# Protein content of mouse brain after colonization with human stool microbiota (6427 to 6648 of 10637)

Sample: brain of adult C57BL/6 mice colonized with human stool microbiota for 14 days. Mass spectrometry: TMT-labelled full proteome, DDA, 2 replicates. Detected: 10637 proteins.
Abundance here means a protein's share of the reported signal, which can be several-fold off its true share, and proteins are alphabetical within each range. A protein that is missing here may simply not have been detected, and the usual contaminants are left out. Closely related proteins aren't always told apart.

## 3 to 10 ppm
gene,protein_id
2410002F23Rik,Q3TE80
Accs,A2AIG8
Acp2,P24638
Actbl2,Q8BFZ3
Adgre1,Q61549
Alg6,Q3TAE8
Angel2,Q8K1C0
Ap1ar,E9PYF7
Arhgap29,Q8CGF1
Arl15,Q8BGR6
Atad2b,E9Q166
Bysl,O54825
C1ql3,Q9ESN4
Cacnb2,Q8CC27
Cacng3,Q9JJV5
Cacul1,Q8R0X2
Casp6,O08738
Casp7,P97864
Ccdc74a,E9Q9U8
Ccnt2,Q7TQK0
Ccpg1,Q640L3
Cdhr2,E9Q7P9
Cdk5r2,O35926
Cdk9,Q99J95
Cep128,Q8BI22
Cept1,Q8BGS7
Cerk,Q8K4Q7
Cfd,P03953
Chchd2l,B2RPU8
Cldn5,O54942
Cmtm6,Q9CZ69
Coch,Q62507
Cox16,Q9CR63
Csmd1,Q923L3
Cyp2u1,Q9CX98
Dcaf5,Q80T85
Dennd6b,Q9D9V7
Derpc,P0CG14
Dhx8,A2A4P0
Dpy30,Q99LT0
Dut,Q9CQ43
Ednrb,P48302
Eef1akmt2,Q9D853
Eef2k,O08796
Elovl4,Q9EQC4
Epha7,Q61772
Erbb3,Q61526
Evc,P57680
Exosc1,Q9DAA6
Fads6,Q80UG1
Fam20b,Q8VCS3
Fbxl20,Q9CZV8
Fbxo6,Q9QZN4
Fbxw5,Q9QXW2
Fkbp7,O54998
Flrt2,Q8BLU0
Fntb,Q8K2I1
Fra10ac1,Q8BP78
Frg1,P97376
Fut9,O88819
Fyb1,O35601
G6pc3,Q6NSQ9
Galc,P54818
Gbp3,Q61107
Gca,Q8VC88
Gcsh,Q91WK5
Ggh,Q9Z0L8
Gh1,P06880
Gnl2,Q99LH1
Gpat3,Q8C0N2
Gpc6,Q9R087
Gpn1,Q8VCE2
Gstm4,Q8R5I6
Hcfc2,Q9D968
Hdac3,O88895
Hgh1,Q8C3I8
Hgsnat,Q3UDW8
Hnf4a,P49698
Hps5,P59438
Hsd3b7,Q9EQC1
Ift56,Q8BS45
Igfbp7,Q61581
Ighg1,P01869
Igsf11,P0C673
Inpp5e,Q9JII1
Ints11,Q9CWS4
Ipo13,Q8K0C1
Ipo8,Q7TMY7
Itgal,P24063
Itpk1,Q8BYN3
Jmjd1c,Q69ZK6
Kcnh1,Q60603
Kcnq5,Q9JK45
Kdm5c,P41230
Kifc2,O08672
Kin,Q8K339
Klhl9,Q6ZPT1
Ldlrap1,Q8C142
Lrrc1,Q80VQ1
Lrrc24,Q8BHA1
Lrrc41,Q8K1C9
Lrrc75a,Q7TSF4
Lyrm1,Q9CQB7
Lyrm9,Q3UN90
Mapk7,Q9WVS8
Mblac1,Q8BWY4
Mbnl1,Q9JKP5
Meak7,Q8K0P3
Med30,Q9CQI9
Mettl27,Q8BGM4
Mfhas1,Q3V1N1
Mgat1,P27808
Mlip,Q5FW52
Mtmr14,Q8VEL2
Mug2,P28666
Nabp2,Q8R2Y9
Nadk,P58058
Nectin2,P32507
Nek3,Q9R0A5
Neu1,O35657
Neurl4,Q5NCX5
Nfkb2,Q9WTK5
Nipal3,Q8BGN5
Nop53,Q8BK35
Nos3,P70313
Nostrin,Q6WKZ7
Nox4,Q9JHI8
Nrip3,Q9JJR9
Odf2,A3KGV1
P0C913,P0C913
P2ry12,Q9CPV9
Pbx1,P41778
Pcdhgb1,Q91XX8
Pdzd11,Q9CZG9
Pex11g,Q6P6M5
Pex3,Q9QXY9
Plaat3,Q8R3U1
Plekho1,Q9JIY0
Polr2d,Q9D7M8
Pomt1,Q8R2R1
Porcn,Q9JJJ7
Ppp1r16a,Q923M0
Ppp2r1b,Q7TNP2
Ppwd1,Q8CEC6
Prmt9,Q3U3W5
Prox1,P48437
Psmg2,Q9EST4
Pym1,Q8CHP5
Rab11fip4,Q8BQP8
Rab28,Q99KL7
Ranbp10,Q6VN19
Rb1,P13405
Rbx1,P62878
Rexo4,Q6PAQ4
Rgl2,Q61193
Rhpn2,Q8BWR8
Rnf126,Q91YL2
Rtn4rl2,Q7M6Z0
Rwdd4,Q9CPR1
Samd4b,Q80XS6
Satb1,Q60611
Scel,Q9EQG3
Sdhaf1,Q3U276
Secisbp2,Q3U1C4
Selenos,Q9BCZ4
Sergef,Q80YD6
Serpinb6b,O08804
Setd1a,E9PYH6
Sgsm3,Q8VCZ6
Shprh,Q7TPQ3
Shroom4,Q1W617
Slc25a14,Q9Z2B2
Slc6a15,Q8BG16
Slc6a8,Q8VBW1
Smdt1,Q9DB10
Spock1,Q62288
Sppl2b,Q3TD49
Spry2,Q9QXV8
Ssh2,Q5SW75
St14,P56677
Stard13,Q923Q2
Ston1,Q8CDJ8
Stxbp4,Q9WV89
Suco,Q8C341
Syngr1,O55100
Sypl1,O09117
Taf4,E9QAP7
Tango6,Q8C3S2
Tbc1d2b,Q3U0J8
Tcf4,Q60722
Tcn2,O88968
Tep1,P97499
Tmed1,Q3V009
Tmem160,Q9D938
Tmem208,Q9CR96
Tmem278,Q3TYP4
Tmem63c,Q8CBX0
Tpcn1,Q9EQJ0
Trim14,Q8BVW3
Trim65,Q8BFW4
Trmt2a,Q8BNV1
Tubg2,Q8VCK3
Tymp,Q99N42
Ube2f,Q9CY34
Ugt1a5,B2RT14
Uhrf2,Q7TMI3
Ulk2,Q9QY01
Urb1,Q571H0
Urb2,E9Q7L1
Vamp8,O70404
Vma21,Q78T54
Vmp1,Q99KU0
Vnn3,Q9QZ25
Washc3,Q9CR27
Wdr43,Q6ZQL4
Wdr46,Q9Z0H1
Yeats4,Q9CR11
Zbtb18,Q9WUK6
Zfp37,P17141
Zmiz1,Q6P1E1
Znf622,Q91VY9
Znf830,Q8R1N0